## Sus scrofa rRNA adenine N(6)-methyltransferase (DIMT1)

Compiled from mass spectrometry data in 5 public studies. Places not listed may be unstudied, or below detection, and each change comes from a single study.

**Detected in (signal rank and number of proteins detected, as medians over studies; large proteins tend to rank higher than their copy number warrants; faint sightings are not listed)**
* anterior pituitary cells  #2900 of 6400 (1 study)
* granulosa cells  #3000 of 4300 (1 study)
* pancreas  #4200 of 6500 (2 studies)
* pancreatic ductal organoids  #4800 of 8300 (1 study)